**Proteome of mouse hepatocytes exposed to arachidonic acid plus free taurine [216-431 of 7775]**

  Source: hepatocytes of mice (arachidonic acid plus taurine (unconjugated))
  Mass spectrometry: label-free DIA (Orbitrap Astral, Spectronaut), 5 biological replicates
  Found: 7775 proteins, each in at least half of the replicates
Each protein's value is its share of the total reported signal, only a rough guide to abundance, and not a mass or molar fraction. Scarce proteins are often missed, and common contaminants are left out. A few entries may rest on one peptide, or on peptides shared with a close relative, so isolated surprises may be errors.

rank,gene,accession,description,abundance (ppm)
216,Slc25a20,Q9Z2Z6,Mitochondrial carnitine/acylcarnitine carrier protein,1000
217,Rpl4,Q9D8E6,Large ribosomal subunit protein uL4,1000
218,Ca3,P16015,Carbonic anhydrase 3,1000
219,Gatd3,Q9D172,"Glutamine amidotransferase-like class 1 domain-containing protein 3, mitochondrial",1000
220,Pcca,Q91ZA3,"Propionyl-CoA carboxylase alpha chain, mitochondrial",1000
221,Inmt,P40936,Indolethylamine N-methyltransferase,990
222,Suox,Q8R086,"Sulfite oxidase, mitochondrial",990
223,Aifm1,Q9Z0X1,"Apoptosis-inducing factor 1, mitochondrial",980
224,Tmem205,Q91XE8,Transmembrane protein 205,980
225,Hacl1,Q9QXE0,2-hydroxyacyl-CoA lyase 1,970
226,Fmo3,P97501,Flavin-containing monooxygenase 3,970
227,Ddost,O54734,Dolichyl-diphosphooligosaccharide--protein glycosyltransferase 48 kDa subunit,970
228,Gstm1,P10649,Glutathione S-transferase Mu 1,970
229,Mat1a,Q91X83,S-adenosylmethionine synthase isoform type-1,970
230,Mtch2,Q791V5,Mitochondrial carrier homolog 2,960
231,Pccb,Q99MN9,"Propionyl-CoA carboxylase beta chain, mitochondrial",960
232,Dhrs4,Q99LB2,Dehydrogenase/reductase SDR family member 4,960
233,Hsp90ab1,P11499,Heat shock protein HSP 90-beta,960
234,Rpl14,Q9CR57,Large ribosomal subunit protein eL14,950
235,Cyp3a11,Q64459,Cytochrome P450 3A11,950
236,Ces3b,Q8VCU1,Carboxylesterase 3B,950
237,Cpt1a,P97742,"Carnitine O-palmitoyltransferase 1, liver isoform",950
238,Fmo1,P50285,Flavin-containing monooxygenase 1,940
239,Slc25a1,Q8JZU2,"Tricarboxylate transport protein, mitochondrial",940
240,Vdac2,Q60930,Non-selective voltage-gated ion channel VDAC2,930
241,Rpl6,P47911,Large ribosomal subunit protein eL6,900
242,Ugt2b36,Q3UEP4,UDP-glucuronosyltransferase,900
243,Pdia6,Q922R8,Protein disulfide-isomerase A6,880
244,Acaa1a,Q921H8,"3-ketoacyl-CoA thiolase A, peroxisomal",880
245,Vdac3,Q60931,Non-selective voltage-gated ion channel VDAC3,870
246,Ndufs2,Q91WD5,"NADH dehydrogenase [ubiquinone] iron-sulfur protein 2, mitochondrial",850
247,H2az1/H2az2,P0C0S6,Histone H2A.Z,850
248,Canx,P35564,Calnexin,840
249,Nudt7,Q99P30,Peroxisomal coenzyme A diphosphatase NUDT7,840
250,Urah,Q9CRB3,5-hydroxyisourate hydrolase,830
251,Rpl27,P61358,Large ribosomal subunit protein eL27,830
252,Rpl7a,P12970,Large ribosomal subunit protein eL8,820
253,Hspa8,P63017,Heat shock cognate 71 kDa protein,820
254,Mtarc1,Q9CW42,Mitochondrial amidoxime-reducing component 1,820
255,Atp1a1,Q8VDN2,Sodium/potassium-transporting ATPase subunit alpha-1,820
256,Gstz1,Q9WVL0,Maleylacetoacetate isomerase,810
257,Sec61a1,P61620,Protein transport protein Sec61 subunit alpha isoform 1,810
258,Cyp2c54,Q6XVG2,Cytochrome P450 2C54,810
259,Acot13,Q9CQR4,Acyl-coenzyme A thioesterase 13,810
260,Fdx1,P46656,"Adrenodoxin, mitochondrial",800
261,Ppia,P17742,Peptidyl-prolyl cis-trans isomerase A,800
262,Ndufb4,Q9CQC7,NADH dehydrogenase [ubiquinone] 1 beta subcomplex subunit 4,800
263,Trap1,Q9CQN1,"Heat shock protein 75 kDa, mitochondrial",800
264,Ugt3a2,Q8JZZ0,UDP-glucuronosyltransferase 3A2,790
265,Mdh1,P14152,"Malate dehydrogenase, cytoplasmic",790
266,Rpn2,Q9DBG6,Dolichyl-diphosphooligosaccharide--protein glycosyltransferase subunit 2,790
267,Rpl13,P47963,Large ribosomal subunit protein eL13,790
268,Echdc3,Q9D7J9,"Enoyl-CoA hydratase domain-containing protein 3, mitochondrial",780
269,Ssr1,Q9CY50,Translocon-associated protein subunit alpha,780
270,Pgrmc2,Q80UU9,Membrane-associated progesterone receptor component 2,780
271,Rps3,P62908,Small ribosomal subunit protein uS3,780
272,Sord,Q64442,Sorbitol dehydrogenase,780
273,Rpl7,P14148,Large ribosomal subunit protein uL30,780
274,Lrrc59,Q922Q8,Leucine-rich repeat-containing protein 59,780
275,Chdh,Q8BJ64,"Choline dehydrogenase, mitochondrial",770
276,Gnmt,Q9QXF8,Glycine N-methyltransferase,770
277,Alb,P07724,Albumin,760
278,Cyp2a5,P20852,Cytochrome P450 2A5,760
279,Hnrnpa3,Q8BG05,Heterogeneous nuclear ribonucleoprotein A3,760
280,Slc25a10,Q9QZD8,Mitochondrial dicarboxylate carrier,760
281,Aldh1a1,P24549,Aldehyde dehydrogenase 1A1,760
282,Pdia4,P08003,Protein disulfide-isomerase A4,760
283,Uqcrh,P99028,"Cytochrome b-c1 complex subunit 6, mitochondrial",750
284,Rplp2,P99027,Large ribosomal subunit protein P2,750
285,Tmt1a,Q8C6B0,Methyltransferase like 7A1,750
286,Rps20,P60867,Small ribosomal subunit protein uS10,750
287,Pdha1,P35486,"Pyruvate dehydrogenase E1 component subunit alpha, somatic form, mitochondrial",750
288,Nat8f1,Q9JIZ0,N-acetyltransferase 8F1,750
289,Ctsb,P10605,Cathepsin B,740
290,Rpsa,P14206,Small ribosomal subunit protein uS2,740
291,Adk,P55264,Adenosine kinase,730
292,Ugt2b1,Q8R084,UDP-glucuronosyltransferase,730
293,Atp1b1,P14094,Sodium/potassium-transporting ATPase subunit beta-1,730
294,Ndufa13,Q9ERS2,NADH dehydrogenase [ubiquinone] 1 alpha subcomplex subunit 13,730
295,Ndufa9,Q9DC69,"NADH dehydrogenase [ubiquinone] 1 alpha subcomplex subunit 9, mitochondrial",730
296,Tecr,Q9CY27,Very-long-chain enoyl-CoA reductase,720
297,Aldoart1,A6ZI46,Fructose-bisphosphate aldolase,720
298,Rpl30,P62889,Large ribosomal subunit protein eL30,710
299,Kyat3,Q71RI9,Kynurenine--oxoglutarate transaminase 3,710
300,Rps25,P62852,Small ribosomal subunit protein eS25,710
301,Dhrs1,Q99L04,Dehydrogenase/reductase SDR family member 1,710
302,Fbp1,Q9QXD6,"Fructose-1,6-bisphosphatase 1",710
303,Pdhb,Q9D051,"Pyruvate dehydrogenase E1 component subunit beta, mitochondrial",700
304,Ndufb11,O09111,"NADH dehydrogenase [ubiquinone] 1 beta subcomplex subunit 11, mitochondrial",700
305,Slc25a11,Q9CR62,Mitochondrial 2-oxoglutarate/malate carrier protein,700
306,Rps9,Q6ZWN5,Small ribosomal subunit protein uS4,700
307,Rps4x,P62702,Small ribosomal subunit protein eS4,700
308,Ech1,O35459,"Delta(3,5)-Delta(2,4)-dienoyl-CoA isomerase, mitochondrial",700
309,Nat8f2,Q8CHQ9,N-acetyltransferase family 8 member 2,700
310,Sfxn1,Q99JR1,Sideroflexin-1,700
311,Sult1a1,P52840,Sulfotransferase 1A1,690
312,Acsm5,Q8BGA8,"Acyl-coenzyme A synthetase ACSM5, mitochondrial",690
313,Ddt,O35215,D-dopachrome decarboxylase,690
314,Sar1b,Q9CQC9,Small COPII coat GTPase SAR1B,690
315,Rpl18,P35980,Large ribosomal subunit protein eL18,690
316,Mpc1,P63030,Mitochondrial pyruvate carrier 1,680
317,Rps13,P62301,Small ribosomal subunit protein uS15,680
318,Bckdha,P50136,"2-oxoisovalerate dehydrogenase subunit alpha, mitochondrial",680
319,Pmpcb,Q9CXT8,Mitochondrial-processing peptidase subunit beta,680
320,Mccc1,Q99MR8,"Methylcrotonoyl-CoA carboxylase subunit alpha, mitochondrial",680
321,Keg1,Q9DCY0,Glycine N-acyltransferase-like protein Keg1,680
322,Slc25a22,Q9D6M3,Mitochondrial glutamate carrier 1,670
323,Bckdhb,Q6P3A8,"2-oxoisovalerate dehydrogenase subunit beta, mitochondrial",670
324,Ugt1a6b,K9J7B2,UDP-glucuronosyltransferase,670
325,Rps16,P14131,Small ribosomal subunit protein uS9,660
326,Hpd,P49429,4-hydroxyphenylpyruvate dioxygenase,660
327,Ndufs4,Q9CXZ1,"NADH dehydrogenase [ubiquinone] iron-sulfur protein 4, mitochondrial",660
328,Hsd17b8,P50171,(3R)-3-hydroxyacyl-CoA dehydrogenase,660
329,Cyp2c69,E9PXC3,"Cytochrome P450, family 2, subfamily c, polypeptide 69",650
330,Lamp2,P17047,Lysosome-associated membrane glycoprotein 2,650
331,Gls2,Q571F8,"Glutaminase liver isoform, mitochondrial",650
332,Ndufv2,Q9D6J6,"NADH dehydrogenase [ubiquinone] flavoprotein 2, mitochondrial",640
333,Immt,Q8CAQ8,MICOS complex subunit Mic60,640
334,Cyp2b9,P12790,Cytochrome P450 2B9,640
335,Ndufv1,Q91YT0,"NADH dehydrogenase [ubiquinone] flavoprotein 1, mitochondrial",640
336,Ldhd,Q7TNG8,"Probable D-lactate dehydrogenase, mitochondrial",630
337,Prodh,Q9WU79,"Proline dehydrogenase 1, mitochondrial",630
338,Rps2,P25444,Small ribosomal subunit protein uS5,630
339,Hibch,Q8QZS1,"3-hydroxyisobutyryl-CoA hydrolase, mitochondrial",630
340,Coq8a,Q60936,"Atypical kinase COQ8A, mitochondrial",630
341,Rplp0,P14869,Large ribosomal subunit protein uL10,630
342,Selenbp1,P17563,Methanethiol oxidase,630
343,Hsd17b13,Q8VCR2,17-beta-hydroxysteroid dehydrogenase 13,620
344,Rps8,P62242,Small ribosomal subunit protein eS8,620
345,Baat,Q91X34,Bile acid-CoA:amino acid N-acyltransferase,620
346,Mmut,P16332,"Methylmalonyl-CoA mutase, mitochondrial",620
347,Hnrnpu,Q8VEK3,Heterogeneous nuclear ribonucleoprotein U,620
348,Rps6,P62754,Small ribosomal subunit protein eS6,610
349,Ndufs5,Q99LY9,NADH dehydrogenase [ubiquinone] iron-sulfur protein 5,610
350,Cox7a2,P48771,"Cytochrome c oxidase subunit 7A2, mitochondrial",610
351,Acad8,Q9D7B6,"Isobutyryl-CoA dehydrogenase, mitochondrial",610
352,Vapa,Q9WV55,Vesicle-associated membrane protein-associated protein A,610
353,Gcat,O88986,"2-amino-3-ketobutyrate coenzyme A ligase, mitochondrial",600
354,Hsd17b2,P51658,Estradiol 17-beta-dehydrogenase 2,600
355,Ndufa10,Q99LC3,"NADH dehydrogenase [ubiquinone] 1 alpha subcomplex subunit 10, mitochondrial",590
356,Ndufa2,Q9CQ75,NADH dehydrogenase [ubiquinone] 1 alpha subcomplex subunit 2,590
357,Eno1,P17182,Alpha-enolase,590
358,Acot1,O55137,Acyl-coenzyme A thioesterase 1,590
359,Dbi,P31786,Acyl-CoA-binding protein,590
360,Rpl27a,P14115,Large ribosomal subunit protein uL15,580
361,Ssr4,Q62186,Translocon-associated protein subunit delta,580
362,Aldh5a1,Q8BWF0,"Succinate-semialdehyde dehydrogenase, mitochondrial",580
363,Amacr,O09174,Alpha-methylacyl-CoA racemase,580
364,Gstm3,P19639,Glutathione S-transferase Mu 3,580
365,Nme1,P15532,Nucleoside diphosphate kinase A,580
366,Pdia5,Q921X9,Protein disulfide-isomerase A5,580
367,Acad11,Q80XL6,Acyl-CoA dehydrogenase family member 11,580
368,Eci2,Q9WUR2,Enoyl-CoA delta isomerase 2,580
369,Rpl12,P35979,Large ribosomal subunit protein uL11,580
370,Fbll1,Q80WS3,RNA 2'-O-methyltransferase FBLL1,570
371,Ces2e,Q8BK48,Pyrethroid hydrolase Ces2e,570
372,Rpl23a,P62751,Large ribosomal subunit protein uL23,560
373,Tubb4b,P68372,Tubulin beta-4B chain,560
374,Ldha,P06151,L-lactate dehydrogenase A chain,560
375,Ctnnb1,Q02248,Catenin beta-1,560
376,Rrbp1,Q99PL5,Ribosome-binding protein 1,550
377,Sdhc,Q9CZB0,"Succinate dehydrogenase cytochrome b560 subunit, mitochondrial",550
378,Grpel1,Q99LP6,"GrpE protein homolog 1, mitochondrial",540
379,Hba,P01942,Hemoglobin subunit alpha,540
380,Rpl34,Q9D1R9,Large ribosomal subunit protein eL34,540
381,Ganab,Q8BHN3,Neutral alpha-glucosidase AB,540
382,Rps15a,P62245,Small ribosomal subunit protein uS8,540
383,Rpl13a,P19253,Large ribosomal subunit protein uL13,540
384,Sptan1,P16546,"Spectrin alpha chain, non-erythrocytic 1",540
385,Rpl8,P62918,Large ribosomal subunit protein uL2,540
386,Stt3a,P46978,Dolichyl-diphosphooligosaccharide--protein glycosyltransferase subunit STT3A,540
387,Rps14,P62264,Small ribosomal subunit protein uS11,540
388,Ndufa6,Q9CQZ5,NADH dehydrogenase [ubiquinone] 1 alpha subcomplex subunit 6,530
389,Lgals9,O08573,Galectin-9,530
390,Hacd3,Q8K2C9,Very-long-chain (3R)-3-hydroxyacyl-CoA dehydratase 3,530
391,Lonp1,Q8CGK3,"Lon protease homolog, mitochondrial",530
392,Dad1,P61804,Dolichyl-diphosphooligosaccharide--protein glycosyltransferase subunit DAD1,530
393,Rps11,P62281,Small ribosomal subunit protein uS17,530
394,Rps3a,P97351,Small ribosomal subunit protein eS1,530
395,Ptgr3,Q8BGC4,Prostaglandin reductase-3,520
396,Comt,O88587,Catechol O-methyltransferase,520
397,Pxmp2,P42925,Peroxisomal membrane protein 2,520
398,Ndufb5,Q9CQH3,"NADH dehydrogenase [ubiquinone] 1 beta subcomplex subunit 5, mitochondrial",520
399,Prdx6,O08709,Peroxiredoxin-6,520
400,Ndufc2,Q9CQ54,NADH dehydrogenase [ubiquinone] 1 subunit C2,510
401,Reep6,Q9JM62,Receptor expression-enhancing protein 6,510
402,Gpt2,Q8BGT5,Alanine aminotransferase 2,510
403,Cyp2c23,E9Q5K4,Cytochrome P450 2C44,500
404,Ndufa8,Q9DCJ5,NADH dehydrogenase [ubiquinone] 1 alpha subcomplex subunit 8,500
405,Ogdh,Q60597,2-oxoglutarate dehydrogenase complex component E1,500
406,Timm13,P62075,Mitochondrial import inner membrane translocase subunit Tim13,500
407,Acox2,Q9QXD1,Peroxisomal acyl-coenzyme A oxidase 2,500
408,Ndufab1,Q9CR21,"Acyl carrier protein, mitochondrial",500
409,Gstp1,P19157,Glutathione S-transferase P 1,500
410,Ctsd,P18242,Cathepsin D,500
411,Mccc2,Q3ULD5,"Methylcrotonoyl-CoA carboxylase beta chain, mitochondrial",490
412,Macroh2a1,Q9QZQ8,Core histone macro-H2A.1,490
413,Fxyd1,Q9Z239,Phospholemman,490
414,Amt,Q8CFA2,"Aminomethyltransferase, mitochondrial",490
415,Rpl24,Q8BP67,Large ribosomal subunit protein eL24,490
416,Echdc2,Q3TLP5,"Enoyl-CoA hydratase domain-containing protein 2, mitochondrial",490
417,Bsg,P18572,Basigin,490
418,Pgk1,P09411,Phosphoglycerate kinase 1,480
419,Coq9,Q8K1Z0,"Ubiquinone biosynthesis protein COQ9, mitochondrial",480
420,Hsd17b12,O70503,Very-long-chain 3-oxoacyl-CoA reductase,480
421,Adhfe1,Q8R0N6,"Hydroxyacid-oxoacid transhydrogenase, mitochondrial",480
422,Hm13,Q9D8V0,Signal peptide peptidase,480
423,Rpl10a,P53026,Large ribosomal subunit protein uL1,470
424,Hyou1,Q9JKR6,Hypoxia up-regulated protein 1,470
425,Pabpc1,P29341,Polyadenylate-binding protein 1,470
426,Rpl17,Q9CPR4,Large ribosomal subunit protein uL22,470
427,Rpl11,Q9CXW4,Large ribosomal subunit protein uL5,470
428,Calm1/Calm2/Calm3,P0DP26,Calmodulin-1,470
429,Rpl22,P67984,Large ribosomal subunit protein eL22,460
430,Prkcsh,O08795,Glucosidase 2 subunit beta,460
431,Lman1,Q9D0F3,Protein ERGIC-53,460